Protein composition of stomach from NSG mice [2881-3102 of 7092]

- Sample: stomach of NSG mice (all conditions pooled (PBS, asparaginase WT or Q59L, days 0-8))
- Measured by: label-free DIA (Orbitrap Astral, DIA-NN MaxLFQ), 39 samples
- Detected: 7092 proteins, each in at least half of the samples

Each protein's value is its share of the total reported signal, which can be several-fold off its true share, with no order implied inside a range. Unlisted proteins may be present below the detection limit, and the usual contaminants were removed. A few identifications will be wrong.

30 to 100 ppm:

| Gene name | Description |
| --- | --- |
| Aadac | Arylacetamide deacetylase |
| Abhd16a | Phosphatidylserine lipase ABHD16A |
| Abr | Active breakpoint cluster region-related protein |
| Acox3 | Peroxisomal acyl-coenzyme A oxidase 3 |
| Adrm1 | Proteasomal ubiquitin receptor ADRM1 |
| Aebp1 | Adipocyte enhancer-binding protein 1 |
| Agps | Alkyldihydroxyacetonephosphate synthase, peroxisomal |
| Aif1 | Allograft inflammatory factor 1 |
| Akap9 | A-kinase anchor protein 9 |
| Akr1e2 | 1,5-anhydro-D-fructose reductase |
| Aldoc | Fructose-bisphosphate aldolase C |
| Alg8 | Dolichyl pyrophosphate Glc1Man9GlcNAc2 alpha-1,3-glucosyltransferase |
| Ampd2 | AMP deaminase 2 |
| Ankrd17 | Ankyrin repeat domain-containing protein 17 |
| Anxa9 | Annexin A9 |
| Aox4 | Aldehyde oxidase 4 |
| Ap1g2 | AP-1 complex subunit gamma-like 2 |
| Apip | Methylthioribulose-1-phosphate dehydratase |
| Arfgap1 | ADP-ribosylation factor GTPase-activating protein 1 |
| Arfgef1 | Brefeldin A-inhibited guanine nucleotide-exchange protein 1 |
| Arglu1 | Arginine and glutamate-rich protein 1 |
| Arhgdib | Rho GDP-dissociation inhibitor 2 |
| Asap1 | Arf-GAP with SH3 domain, ANK repeat and PH domain-containing protein 1 |
| Ascc3 | Activating signal cointegrator 1 complex subunit 3 |
| Atxn2l | Ataxin-2-like protein |
| Bche | Cholinesterase |
| Bcl10 | B-cell lymphoma/leukemia 10 |
| Bcl2l1 | Bcl-2-like protein 1 |
| Bcl7c | B-cell CLL/lymphoma 7 protein family member C |
| Brox | BRO1 domain-containing protein BROX |
| Bub1b | Mitotic checkpoint serine/threonine-protein kinase BUB1 beta |
| Camsap3 | Calmodulin-regulated spectrin-associated protein 3 |
| Carm1 | Histone-arginine methyltransferase CARM1 |
| Casq2 | Calsequestrin-2 |
| Cdk5 | Cyclin-dependent kinase 5 |
| Cenpv | Centromere protein V |
| Cert1 | Ceramide transfer protein |
| Ces1b | Carboxylic ester hydrolase |
| Chl1 | Neural cell adhesion molecule L1-like protein |
| Clasp2 | CLIP-associating protein 2 |
| Clmn | Calmin |
| Cnnm4 | Metal transporter CNNM4 |
| Cntfr | Ciliary neurotrophic factor receptor subunit alpha |
| Cog7 | Conserved oligomeric Golgi complex subunit 7 |
| Commd1 | COMM domain-containing protein 1 |
| Coq6 | Ubiquinone biosynthesis monooxygenase COQ6, mitochondrial |
| Coro2a | Coronin-2A |
| Coro7 | Coronin-7 |
| Cpsf1 | Cleavage and polyadenylation specificity factor subunit 1 |
| Crot | Peroxisomal carnitine O-octanoyltransferase |
| Cryzl1 | Quinone oxidoreductase-like protein 1 |
| Csnk1d | Casein kinase I isoform delta |
| Cutc | Copper homeostasis protein cutC homolog |
| Cyb5b | Cytochrome b5 type B |
| Ddhd2 | Triacylglycerol hydrolase DDHD2 |
| Dhodh | Dihydroorotate dehydrogenase (quinone), mitochondrial |
| Dis3l2 | DIS3-like exonuclease 2 |
| Dnaja4 | DnaJ homolog subfamily A member 4 |
| Dnajc9 | DnaJ homolog subfamily C member 9 |
| Dnttip2 | Deoxynucleotidyltransferase terminal-interacting protein 2 |
| Dpp9 | Dipeptidyl peptidase 9 |
| Dynll2 | Dynein light chain 2, cytoplasmic |
| Dyrk1a | Dual specificity tyrosine-phosphorylation-regulated kinase 1A |
| Edf1 | Endothelial differentiation-related factor 1 |
| Ehd3 | EH domain-containing protein 3 |
| Eif2b4 | Translation initiation factor eIF2B subunit delta |
| Eif2b5 | Translation initiation factor eIF2B subunit epsilon |
| Enah | Protein enabled homolog |
| Exosc9 | Exosome complex component RRP45 |
| Fahd2a | Oxaloacetate tautomerase Fahd2a, mitochondrial |
| Fbxo22 | F-box only protein 22 |
| Fundc2 | FUN14 domain-containing protein 2 |
| Gabpa | GA-binding protein alpha chain |
| Galc | Galactocerebrosidase |
| Ganc | Neutral alpha-glucosidase C |
| Gbp9 | Guanylate-binding protein 9 |
| Gcat | 2-amino-3-ketobutyrate coenzyme A ligase, mitochondrial |
| Gga2 | ADP-ribosylation factor-binding protein GGA2 |
| Gipc1 | PDZ domain-containing protein GIPC1 |
| Glipr2 | Golgi-associated plant pathogenesis-related protein 1 |
| Gnaz | Guanine nucleotide-binding protein G(z) subunit alpha |
| Gns | N-acetylglucosamine-6-sulfatase |
| Golga5 | Golgin subfamily A member 5 |
| Gosr1 | Golgi SNAP receptor complex member 1 |
| Gucy1a1 | Guanylate cyclase soluble subunit alpha-1 |
| H6pd | GDH/6PGL endoplasmic bifunctional protein |
| Hdgfl2 | Hepatoma-derived growth factor-related protein 2 |
| Hip1 | Huntingtin-interacting protein 1 |
| Hk2 | Hexokinase-2 |
| Hsbp1 | Heat shock factor-binding protein 1 |
| Hscb | Iron-sulfur cluster co-chaperone protein HscB |
| Hsd11b1 | 11-beta-hydroxysteroid dehydrogenase 1 |
| Ido1 | Indoleamine 2,3-dioxygenase 1 |
| Itsn2 | Intersectin-2 |
| Iyd | Iodotyrosine deiodinase 1 |
| Kif21a | Kinesin-like protein KIF21A |
| Kmt2e | Inactive histone-lysine N-methyltransferase 2E |
| L1cam | Neural cell adhesion molecule L1 |
| L3hypdh | Trans-L-3-hydroxyproline dehydratase |
| Lcmt1 | Leucine carboxyl methyltransferase 1 |
| Lnpep | Leucyl-cystinyl aminopeptidase |
| Lpl | Lipoprotein lipase |
| Lrrc57 | Leucine-rich repeat-containing protein 57 |
| Lsr | Lipolysis-stimulated lipoprotein receptor |
| Lss | Lanosterol synthase |
| Macc1 | Metastasis-associated in colon cancer protein 1 |
| Matn2 | Matrilin-2 |
| Mbd2 | Methyl-CpG-binding domain protein 2 |
| Mboat1 | Membrane-bound glycerophospholipid O-acyltransferase 1 |
| Mcm3 | DNA replication licensing factor MCM3 |
| Mcm4 | DNA replication licensing factor MCM4 |
| Mcm7 | DNA replication licensing factor MCM7 |
| Mcpt4 | Mast cell protease 4 |
| Mfsd6 | Major facilitator superfamily domain-containing protein 6 |
| Mink1 | Misshapen-like kinase 1 |
| Mocs1 | Molybdenum cofactor biosynthesis protein 1 |
| Mrpl18 | Large ribosomal subunit protein uL18m |
| Mrpl19 | Large ribosomal subunit protein bL19m |
| Mrpl27 | Large ribosomal subunit protein bL27m |
| Mrpl38 | Large ribosomal subunit protein mL38 |
| Mrpl43 | Large ribosomal subunit protein mL43 |
| Mrpl44 | Large ribosomal subunit protein mL44 |
| Mrpl47 | Large ribosomal subunit protein uL29m |
| Mrps26 | Small ribosomal subunit protein mS26 |
| Mrps30 | Large ribosomal subunit protein mL65 |
| Mrrf | Ribosome-recycling factor, mitochondrial |
| Mrto4 | mRNA turnover protein 4 homolog |
| Myef2 | Myelin expression factor 2 |
| Myh4 | Myosin-4 |
| Myo19 | Unconventional myosin-XIX |
| Naa25 | N-alpha-acetyltransferase 25, NatB auxiliary subunit |
| Nedd4l | E3 ubiquitin-protein ligase NEDD4-like |
| Nelfcd | Negative elongation factor D |
| Nipsnap1 | Protein NipSnap homolog 1 |
| Nop2 | 28S rRNA (cytosine-C(5))-methyltransferase |
| Nr3c1 | Glucocorticoid receptor |
| Nrm | Nurim |
| Nudt16 | U8 snoRNA-decapping enzyme |
| Nup133 | Nuclear pore complex protein Nup133 |
| Nup54 | Nuclear pore complex protein Nup54 |
| Paip1 | Polyadenylate-binding protein-interacting protein 1 |
| Pank4 | 4'-phosphopantetheine phosphatase |
| Pawr | PRKC apoptosis WT1 regulator protein |
| Pcsk1n | ProSAAS |
| Pcyt2 | Ethanolamine-phosphate cytidylyltransferase |
| Pdlim2 | PDZ and LIM domain protein 2 |
| Pds5a | Sister chromatid cohesion protein PDS5 homolog A |
| Pes1 | Pescadillo homolog |
| Pex19 | Peroxisomal biogenesis factor 19 |
| Pex3 | Peroxisomal biogenesis factor 3 |
| Pigu | GPI-anchor transamidase component PIGU |
| Poglut1 | Protein O-glucosyltransferase 1 |
| Polr2a | DNA-directed RNA polymerase II subunit RPB1 |
| Polr2e | DNA-directed RNA polymerases I, II, and III subunit RPABC1 |
| Ppfibp1 | Liprin-beta-1 |
| Ppm1g | Protein phosphatase 1G |
| Prkcb | Protein kinase C beta type |
| Prom2 | Prominin-2 |
| Prpf4 | U4/U6 small nuclear ribonucleoprotein Prp4 |
| Prxl2b | Prostamide/prostaglandin F synthase |
| Psme3 | Proteasome activator complex subunit 3 |
| Ptcd3 | Small ribosomal subunit protein mS39 |
| Ptch2 | Protein patched homolog 2 |
| Pycr1 | Pyrroline-5-carboxylate reductase 1, mitochondrial |
| Pygl | Glycogen phosphorylase, liver form |
| Q91Z58 | Uncharacterized protein C6orf132 homolog |
| Rab3c | Ras-related protein Rab-3C |
| Rab8a | Ras-related protein Rab-8A |
| Ranbp3 | Ran-binding protein 3 |
| Rap2c | Ras-related protein Rap-2c |
| Raph1 | Ras association (RalGDS/AF-6) and pleckstrin homology domains 1 |
| Rela | Transcription factor p65 |
| Rgs3 | Regulator of G-protein signaling 3 |
| Ric8a | Chaperone Ric-8A |
| Rpl34 | Large ribosomal subunit protein eL34 |
| Samd9l | Sterile alpha motif domain-containing protein 9-like |
| Sbf1 | Myotubularin-related protein 5 |
| Scn7a | Sodium channel protein type 7 subunit alpha |
| Sdc1 | Syndecan-1 |
| Selenoo | Protein adenylyltransferase SelO, mitochondrial |
| Serpina12 | Serpin A12 |
| Serpinf2 | Alpha-2-antiplasmin |
| Setd7 | Histone-lysine N-methyltransferase SETD7 |
| Sf3a2 | Splicing factor 3A subunit 2 |
| Sgsm3 | Small G protein signaling modulator 3 |
| Skic3 | Superkiller complex protein 3 |
| Slc35c1 | GDP-fucose transporter 1 |
| Slc4a1 | Band 3 anion transport protein |
| Slc5a5 | Sodium/iodide cotransporter |
| Slco2a1 | Solute carrier organic anion transporter family member 2A1 |
| Smg1 | Serine/threonine-protein kinase SMG1 |
| Snap25 | Synaptosomal-associated protein 25 |
| Sparc | SPARC |
| Stk39 | STE20/SPS1-related proline-alanine-rich protein kinase |
| Stub1 | E3 ubiquitin-protein ligase CHIP |
| Sun1 | SUN domain-containing protein 1 |
| Tars2 | Threonine--tRNA ligase, mitochondrial |
| Tbc1d23 | TBC1 domain family member 23 |
| Tbcd | Tubulin-specific chaperone D |
| Tecpr1 | Tectonin beta-propeller repeat-containing protein 1 |
| Tex264 | Testis-expressed protein 264 homolog |
| Thbs3 | Thrombospondin-3 |
| Thoc2 | THO complex subunit 2 |
| Timmdc1 | Complex I assembly factor TIMMDC1, mitochondrial |
| Tiprl | TIP41-like protein |
| Tmem165 | Putative divalent cation/proton antiporter TMEM165 |
| Trabd | TraB domain-containing protein |
| Trappc8 | Trafficking protein particle complex 8 |
| Txn2 | Thioredoxin, mitochondrial |
| Ubxn7 | UBX domain-containing protein 7 |
| Usp47 | Ubiquitin carboxyl-terminal hydrolase 47 |
| Vac14 | Protein VAC14 homolog |
| Vamp7 | Vesicle-associated membrane protein 7 |
| Vps35l | VPS35 endosomal protein-sorting factor-like |
| Vps51 | Vacuolar protein sorting-associated protein 51 homolog |
| Wdr11 | WD repeat-containing protein 11 |
| Wdr48 | WD repeat-containing protein 48 |
| Wdr82 | WD repeat-containing protein 82 |
| Xab2 | Pre-mRNA-splicing factor SYF1 |
| Xpot | Exportin-T |
| Yme1l1 | ATP-dependent zinc metalloprotease YME1L1 |
| Zc3h15 | Zinc finger CCCH domain-containing protein 15 |